Title: NCR3LG1, Natural cytotoxicity triggering receptor 3 ligand 1 in Homo sapiens [Q68D85]

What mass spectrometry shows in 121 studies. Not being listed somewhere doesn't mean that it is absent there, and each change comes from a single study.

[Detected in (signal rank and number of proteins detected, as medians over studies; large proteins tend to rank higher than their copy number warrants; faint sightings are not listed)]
urine; rank 760 of 2000 (5 studies, 430 to 1100)
Flp-In T-REx 293 cells; rank 2600 of 8300 (1 study)
H460 cells; rank 2400 of 6500 (1 study)
T-REx-293 cells; rank 2800 of 8900 (1 study)
293T cells; rank 1900 of 3200 (1 study)
LS174T cells; rank 2900 of 6000 (1 study)
HepG2 cells; rank 3400 of 7500 (10 studies, middle half 3100 to 5100)
Huh7 cells; rank 3600 of 7400 (3 studies, 3300 to 6400)
NCI-H660 cells; rank 4100 of 9500 (1 study)
HEK293 cells; rank 3600 of 7200 (19 studies, middle half 2900 to 4100)
HEK293 Flp-In cells; rank 4100 of 8400 (1 study)
NB1 cells; rank 4200 of 8300 (2 studies, 2900 to 5500)
HEK293T cells; rank 3800 of 7100 (15 studies, middle half 3600 to 4200)
HL-60 cells; rank 3200 of 4800 (2 studies, 2700 to 3800)
HCT-15 cells; rank 3500 of 5400 (1 study)
Flp-In 293 cells; rank 4100 of 7700 (1 study)
DLD-1 cells; rank 4700 of 9300 (2 studies, 3200 to 6200)
HT-29 cells; rank 4100 of 6800 (1 study)
SW620 cells; rank 4300 of 7300 (2 studies, 3300 to 5300)
KM12C cells; rank 4100 of 6800 (1 study)
HCT116 cells; rank 5200 of 11000 (1 study)
HAP1 cells; rank 4600 of 7400 (2 studies, 4000 to 5200)
K562 cells; rank 4500 of 6900 (5 studies, 2300 to 4700)
SUM159PT cells; rank 4300 of 6400 (1 study)
COR-L24 cells; rank 5100 of 8500 (1 study)
LS1034 cells; rank 5300 of 7900 (1 study)
SW480 cells; rank 5400 of 7900 (1 study)

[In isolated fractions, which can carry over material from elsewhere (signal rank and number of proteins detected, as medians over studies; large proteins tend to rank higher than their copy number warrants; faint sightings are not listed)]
colorectal cancer organoids, culture medium; rank 140 of 3700 (1 study)
T128 cells, cell surface; rank 140 of 2800 (1 study)
PANC-1 cells, culture medium; rank 240 of 1200 (1 study)
LS1034 cells, culture medium; rank 620 of 5700 (1 study)
HEK293 cells, culture medium; rank 300 of 1300 (1 study)
SW480 cells, culture medium; rank 620 of 5100 (1 study)
MIA PaCa-2 cells, culture medium; rank 310 of 1100 (1 study)
HEK293T cells, lysosomes; rank 510 of 2600 (1 study)
MIA PaCa-2 cells, cell surface; rank 380 of 1300 (1 study)
AMO-1 cells, cell surface; rank 600 of 3300 (3 studies, 490 to 870)
Caco-2 cells, culture medium; rank 570 of 2000 (1 study)
LAPC-4 cells, extracellular vesicles; rank 1300 of 5600 (1 study)

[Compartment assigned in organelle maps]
plasma membrane; Flp-In 293 cells, HEK293 cells

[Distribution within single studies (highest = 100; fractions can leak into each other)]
autonomic ganglia cancer cell lines 100, liver cancer cell lines 82, bone cancer cell lines 73, pancreas cancer cell lines 69, down to biliary tract cancer cell lines 17
LCC2 cells 100, BT-549 cells 89, HCC1937 cells 48, HCC1187 cells 42, down to MCF7 cells 32
CAL-51 cells 100, T47D cells 78, HCC38 cells 71, HCC1419 cells 64, down to MCF7 cells 27
MN-60 cells 100, HPB-ALL cells 83, MOLT-4 cells 83, PF-382 cells 80, down to COG-LL-394h cells 9
HEK293T cells 100, Jurkat cells 37, SK-N-AS cells 11, CAL-33 cells 3
fractions of HEK293T cells: REEP5-positive ER membrane vesicles 100, microsomes 60, whole 25

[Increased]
human A375 melanoma cells; gemcitabine plus JNK-IN-8 vs gemcitabine alone: 2-fold (n=3)
human A375 melanoma cells; vemurafenib (24 h) vs untreated: 1.6-fold (n=3)
human A549 cells; influenza A virus infection (18 h) vs mock: 2-fold (n=3)
extracellular matrix purified from cultured human dermal fibroblasts with inducible shRNA, treated with sorbitol; doxycycline-induced anti-PRSS35 shRNA vs anti-PRSS35 shRNA without doxycycline (DMSO): 2-fold (n=3)
human Hap1 cells; chloroquine vs untreated: 2-fold (n=2)
human Hap1 cells; chloroquine vs untreated, both DDI2 knockout: 2.3-fold (n=2)
human HCC827 lung adenocarcinoma cells; gefitinib-resistant HCC827/GR vs parental HCC827: quantified only in GR resistant (n=3)
human HEK293 wild-type cells; hypoxia (1% O2, 1 week) vs normoxia (21% O2): 1.6-fold (n=3)
human HEK293T cells; NDUFB10 knockout vs wild type: 1.5-fold (n=3)
human HEK293T cells; TIMMDC1 knockout vs wild type: 1.5-fold (n=3)
lysosomes purified from human HEK293T cells; LYSET knockout vs wild type: 20-fold (n=3)
human Huh7 hepatoma cells; 10 mM FAC vs untreated: 2-fold (n=4)
human Huh7 hepatoma cells; 10 mM FAC with copper vs untreated: 2.2-fold (n=4)
proliferative early-passage human IMR90 lung fibroblasts; Inflachromene (5 days) vs untreated: quantified only in Inflachromene (n=3)
proliferative early-passage human IMR90 lung fibroblasts; serum starvation (0.01% FBS, 1 day) vs complete medium: 2-fold (n=3)
H9 human embryonic stem cells differentiating into induced neurons by NGN2 induction; day 1 vs day 0 of neuronal differentiation: 1.4-fold (n=2)
H9 human embryonic stem cells differentiating into induced neurons by NGN2 induction; day 2 vs day 0 of neuronal differentiation: 1.5-fold (n=2)
H9 human embryonic stem cells differentiating into induced neurons by NGN2 induction; day 4 vs day 0 of neuronal differentiation: 1.8-fold (n=2)
H9 human embryonic stem cells differentiating into induced neurons by NGN2 induction; day 6 vs day 0 of neuronal differentiation: 1.4-fold (n=2)
H9 human embryonic stem cells differentiating into induced neurons by NGN2 induction; day 10 vs day 0 of neuronal differentiation: 1.3-fold (n=2)
lysosomes isolated by Lyso-IP from human K562 CRISPRi cells (total lysosomal extract); ATP6V1E1 knockdown vs non-targeting control: 1.7-fold (n=3)
conditioned medium of human LX-2 hepatic stellate cell line; TGF-β1 vs untreated: 3.3-fold (n=4)
human MIA PaCa-2 pancreatic cancer cells; JPH203 vs untreated: 1.4-fold (n=3)
in vitro differentiated human SGBS adipocytes; 10 µM TBBPA vs DMSO (8 days): 2.8-fold (n=4)
human SH-SY5Y neuroblastoma cells; differentiation for 10 days vs undifferentiated, wild type: quantified only in WT differentiated 10 (n=3)

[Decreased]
human HEK293T cells; chronic heat stress 39 °C for 4 days vs 37 °C, wild type: 2.1-fold (n=3)
human HEK293T cells; chronic heat stress 39 °C for 1 day vs 37 °C, Hsp90α knockout: 2.1-fold (n=3)
human HEK293T cells; chronic heat stress 39 °C for 4 days vs 37 °C, Hsp90α knockout: 3.4-fold (n=3)
human HEK293T cells; chronic heat stress 39 °C for 1 day vs 37 °C, Hsp90β knockout: 1.5-fold (n=3)
human HEK293T cells; chronic heat stress 39 °C for 4 days vs 37 °C, Hsp90β knockout: 2.2-fold (n=3)
human HEK293T cells; FOXRED1 knockout vs wild type: 1.7-fold (n=3)
human HEK293T cells; MLN4924 vs DMSO in cysteine-free medium: 1.7-fold (n=4)
human HEK293T cells; MARCHF6 knockout vs non-targeting control: 1.6-fold (n=3)
human HFFF-TERT fibroblasts, cell-surface glycoprotein enrichment; vaccinia virus infection (18 h) vs mock: 1.7-fold (n=2)
human HL-60 acute myeloid leukemia cells; venetoclax-azacitidine resistant subline vs parental: 7.1-fold (n=4)
human KM-12 colorectal cancer cells; 100 nM CG-428 (2 h) vs DMSO: 1.8-fold (n=3)
human LNCaP prostate cancer cells vs human RWPE-1 benign prostate epithelial cells; LNCaP prostate cancer cells vs benign RWPE-1 cells, both in MEM: quantified only in RWPE-1 MEM (n=3)
membrane proteins from human lung adenocarcinoma cell lines; CL1-5 cell line vs CL1-0 cell line: quantified only in CL1-0 (n=3)
in vitro polarized macrophages derived from blood monocytes of healthy donors; M1 polarization (LPS + IFN-gamma) vs M2 polarization (IL-4 + IL-13): quantified only in M2 macrophages (n=3)
human OCI-Ly18 diffuse large B cell lymphoma cells; EZH2 inhibitor vs DMSO: 1.7-fold (n=4)
human OCI-Ly18 diffuse large B cell lymphoma cells; DOT1L inhibitor plus EZH2 inhibitor vs DMSO: 1.5-fold (n=4)
human PaTu-8988T pancreatic cancer cells; 5 uM brequinar (24 h) vs DMSO: 1.8-fold (n=3)
human PC3 prostate cancer cells vs human RWPE-1 benign prostate epithelial cells; PC3 prostate cancer cells vs benign RWPE-1 cells, both in MEM: quantified only in RWPE-1 MEM (n=3)
human ReNcell neural stem cells differentiated into neurons; day 3 vs day 0 of neuronal induction, 2D culture: 3.8-fold (n=2)
human ReNcell neural stem cells differentiated into neurons; day 8 vs day 0 of neuronal induction, 2D culture: 4.5-fold (n=2)

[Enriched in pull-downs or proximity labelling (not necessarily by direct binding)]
PhastID proximity-labeling streptavidin pull-downs from human A549 cells; wild-type KRAS PhastID pull-down vs no-bait control: quantified only in KRAS WT bait (n=3)
PhastID proximity-labeling streptavidin pull-downs from human A549 cells; KRAS G12C PhastID pull-down vs no-bait control: quantified only in KRAS G12C bait (n=3)
PhastID proximity-labeling streptavidin pull-downs from human A549 cells; KRAS G12D PhastID pull-down vs no-bait control: quantified only in KRAS G12D bait (n=3)
PhastID proximity-labeling streptavidin pull-downs from human A549 cells; KRAS G12V PhastID pull-down vs no-bait control: quantified only in KRAS G12V bait (n=3)
streptavidin pull-downs of surface proximity-biotinylated proteins from human BLM melanoma cells; anti-PD-L1 proximity biotinylation pull-down vs IgG1 isotype control: 3.4-fold (n=3)
culture medium of human 293T cells; biotinylated glycoproteins vs non-biotinylated background, TECPR2 mutant cells: quantified only in MUT secretome (n=4)
cell surface of human 293T cells; biotinylated glycoproteins vs non-biotinylated background, parental cells: 76-fold (n=4)
cell surface of human 293T cells; biotinylated glycoproteins vs non-biotinylated background, TECPR2 mutant cells: 620-fold (n=4)
streptavidin pull-downs of biotinylated AviTag-ubiquitin from human HEK293T cells co-expressing HA-BirA fusions; BirA-TRIM2 wild type vs BirA alone, no proteasome inhibitor: 2-fold (n=2)

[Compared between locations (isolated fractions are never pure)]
conditioned medium of human DiFi colorectal cancer cells; supermeres vs extracellular vesicle pellet, 2D culture: 5.1-fold higher (n=3)
Homo sapiens HEK293F cells; nuclear fraction vs cytoplasmic fraction: 3-fold higher (n=4)
human HEK293T cells expressing cleavable epitope-tagged REEP5; microsomes vs cell lysate: 2.1-fold higher (n=3)